## UBA6 Ubiquitin like modifier activating enzyme 6 in Sus scrofa

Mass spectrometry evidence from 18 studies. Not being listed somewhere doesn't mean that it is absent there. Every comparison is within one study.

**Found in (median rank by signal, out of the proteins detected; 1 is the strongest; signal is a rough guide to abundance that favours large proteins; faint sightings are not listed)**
* pituitary gland [no. 810 of 6400 (1 study)]
* cerebral cortex [no. 880 of 4600 (1 study)]
* granulosa cells [no. 810 of 3700 (2 studies, 300 to 1300)]
* oocytes [no. 620 of 1700 (1 study)]
* caudate nucleus [no. 1100 of 5100 (1 study)]
* pancreatic ductal organoids [no. 1600 of 8300 (1 study)]
* jejunum [no. 1100 of 3500 (1 study)]
* peripheral blood mononuclear cells [no. 1100 of 2800 (1 study)]
* anterior pituitary cells [no. 2000 of 6400 (1 study)]
* left atrium [no. 1800 of 5200 (1 study)]
* right atrium [no. 1900 of 5200 (1 study)]
* endometrium [no. 2000 of 5100 (1 study)]
* left ventricle [no. 2000 of 5000 (1 study)]
* right ventricle [no. 2100 of 5000 (1 study)]
* pancreas [no. 2600 of 6500 (2 studies, 2500 to 2700)]
* kidney [no. 1900 of 3300 (1 study)]
* liver [no. 2800 of 5600 (1 study)]
* lung [no. 3100 of 6100 (1 study)]
* heart left ventricle [no. 2400 of 3500 (1 study)]
* lung [no. 2900 of 4600 (1 study)]